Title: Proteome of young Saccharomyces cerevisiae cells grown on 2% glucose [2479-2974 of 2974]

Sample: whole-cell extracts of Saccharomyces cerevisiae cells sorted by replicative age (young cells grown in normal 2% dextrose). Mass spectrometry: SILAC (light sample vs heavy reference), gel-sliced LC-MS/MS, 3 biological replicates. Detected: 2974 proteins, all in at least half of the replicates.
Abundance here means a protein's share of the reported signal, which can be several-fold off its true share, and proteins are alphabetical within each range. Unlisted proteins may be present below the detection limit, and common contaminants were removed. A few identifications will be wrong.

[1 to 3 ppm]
• AIM14
• AIM46
• AKR2
• ALG13
• ALG2
• ALG8
• ALY1
• ANR2
• ANT1
• APA2
• APL1
• APL2
• APL5
• APM3
• ARA2
• ARL3
• ARO9
• ASG1
• ASM4
• ATF1
• ATG17
• ATG18
• ATG20
• ATG33
• ATG34
• ATG7
• ATM1
• ATP19
• ATX1
• AVT7
• BAP2
• BCS1
• BDF1
• BIO2
• BLI1
• BNI1
• BRN1
• BSD2
• BUD3
• BUL1
• BUR2
• BYE1
• CBK1
• CBP3
• CDC14
• CDC34
• CEM1
• CFT1
• CHD1
• CIA1
• CIN2
• CMS1
• CNL1
• COG1
• COG5
• COG7
• COQ4
• COQ8
• COX11
• CSM1
• CST26
• CST6
• CTR86
• CUL3
• DAD3
• DBF2
• DBP6
• DIB1
• DIG1
• DIP5
• DNF3
• DOM34
• DOT6
• DRS1
• DSE4
• DSS4
• DUG3
• DUN1
• ECI1
• ECM30
• ECM4
• ELC1
• EMP46
• ENB1
• ERP3
• ESL2
• EXO70
• FAD1
• FAR7
• FAU1
• FMP42
• FMS1
• FPS1
• FUN14
• FUS3
• GAL83
• GEP7
• GLE2
• GPC1
• GRS2
• GTF1
• GYP1
• GYP6
• HBN1
• HDA3
• HEL2
• HIF1
• HIR3
• HYM1
• IES2
• IES3
• IMA3/IMA4/IMA2
• IMG1
• IMP3
• INA17
• INH1
• INM2
• IOC2
• IOC3
• IRC21
• ISM1
• ISU2
• ITC1
• KEX2
• KOG1
• KTD1
• KTR7
• LAS21
• LCB3
• LCL2
• LEO1
• LOA1
• LOC1
• LRP1
• LSM5
• LSO2
• LTV1
• MAK10
• MCT1
• MDS3
• MED1
• MED7
• MED8
• MEH1
• MFT1
• MHF1
• MHR1
• MID1
• MMM1
• MOB2
• MPC3
• MRP10
• MRP20
• MRPL1
• MRPL37
• MRPS9
• MRX12
• MRX9
• MSF1
• MSK1
• MSL1
• MSL5
• MSM1
• MSO1
• MSP1
• MSY1
• MTC3
• MTF1
• MTR3
• MUD1
• MUK1
• MUP1
• MXR2
• NAT2
• NCS6
• NDC1
• NMD4
• NNF2
• NOC3
• NOC4
• NRP1
• NSG1
• NSG2
• NUT2
• NVJ1
• PAH1
• PAM1
• PBP2
• PDE2
• PEP8
• PET100
• PET117
• PET127
• PEX11
• PFK26
• PIH1
• PLB2
• PMT5
• PNG1
• POP8
• PPH3
• PPM1
• PRI2
• PRM8/PRM9
• PRP2
• PRR1
• PTC4
• PUN1
• PXR1
• RAD5
• RAD53
• RAM1
• RAX1
• RAX2
• RBA50
• RFA2
• RHB1
• RIB1
• RIM15
• RMD5
• RNH202
• ROG1
• RPA34
• RPC37
• RPM2
• RRP7
• RSA3
• RSC3
• RSC30
• RSM10
• RSM24
• RTP1
• RXT2
• SAM35
• SAS10
• SBE22
• SCC2
• SCJ1
• SCY1
• SDH6
• SEC2
• SEC8
• SEN34
• SGF29
• SIM1
• SKI7
• SLD5
• SLY41
• SMB1
• SMF3
• SNU23
• SNU71
• SOF1
• SPC24
• SPC34
• SPO14
• SPT4
• SRB7
• SRC1
• SRN2
• SRP21
• SSL2
• STB3
• STE11
• STE12
• STR2
• SUA7
• SUS1
• SYC1
• SYG1
• TAF1
• TAF10
• TAH1
• TAP42
• TBF1
• TCA17
• TDA1
• TFA1
• TFB1
• TFB3
• TFB5
• THG1
• THI7
• TIM12
• TIP41
• TMN2
• TOA1
• TOM5
• TOM7
• TPK2
• TPO5
• TRE1
• TRM9
• TRR2
• TRS20
• TRS85
• TY1B-JR2
• TY1B-NL2
• TYW1
• UBC12
• URE2
• USA1
• VBA4
• VHS3
• VIR1
• VPH2
• VPS3
• VPS51
• VPS52
• VPS60
• VPS72
• VSB1
• WTM2
• YAF9
• YCK3
• YCL012C
• YDL085C-A
• YDR262W
• YDR286C
• YDR381C-A
• YER010C
• YGL041W-A
• YGL140C
• YGL185C
• YGR021W
• YGR026W
• YHR138C
• YKL018C-A
• YKU80
• YLR001C
• YMC2
• YML108W
• YMR102C
• YNL115C
• YNR034W-A
• YNR040W
• YOR022C
• YOR111W
• YOR385W
• YOS9
• YPL247C
• YPR098C
• YPS7
• YSC84
• YVC1

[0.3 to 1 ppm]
• ABZ2
• ACF4
• ACL4
• ADH2
• AGP2
• AIM32
• ALB1
• ALG3
• ALR1
• ALT2
• ALY2
• APL3
• ARE1
• ASI3
• BER1
• BET5
• BPH1
• BUD14
• BUD7
• CCC2
• CHA1
• CMC1
• COQ10
• COQ6
• CPR8
• CSE2
• DBP7
• DIE2
• DML1
• DPB3
• ECM2
• ENV9
• FTH1
• FUB1
• FUN26
• GLE1
• GPI11
• GSC2
• HRQ1
• HUA2
• IES1
• INA22
• IPI1
• LUC7
• MAK31
• MAK5
• MDM10
• MED4
• MEF2
• MHO1
• MID2
• MMS1
• MNN4
• MNT3
• MRP2
• MTW1
• NDC80
• NGR1
• NMD2
• NRT1
• OPT1
• ORC4
• PAL1
• PDC2
• PEA2
• PEX3
• PHM8
• PMT7
• PPZ1
• PRP39
• PSR1
• PUF2
• PUS6
• PXP1
• RCN1
• RRF1
• RRP15
• RSC58
• RTT107
• SAD1
• SAM37
• SCW11
• SEA4
• SEC6
• SEG1
• SEN15
• SGV1
• SNZ3/SNZ2
• SOK1
• SOK2
• SPC97
• SPC98
• SSU72
• STE20
• STE6
• SWD3
• TAZ1
• TFB6
• TFG2
• TLG2
• TMA16
• TOS7
• TPK3
• TPP1
• TRM10
• TY1B-PR1
• UFE1
• URK1
• VMA16
• VNX1
• VPS62
• VTC5
• WSC2
• YAP1
• YBL059W
• YBR238C
• YGR201C
• YHL017W
• YHR033W
• YJL016W
• YMD8
• YNL193W
• YOL159C-A
• YSP2
• ZRG17

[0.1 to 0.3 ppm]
• ANY1
• APC5
• ARO80
• AVT3
• CDC45
• CKS1
• COX14
• CSG2
• DAL81
• HFA1
• KSS1
• MAG1
• MRS4
• OAF1
• PSF1
• SET3
• SFK1
• STU1
• TEM1
• TGL3
• YNL320W

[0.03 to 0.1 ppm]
• GDT1
• SMF1
• YOR097C
• YPS3
• YRF1-3/YRF1-7/YRF1-6/…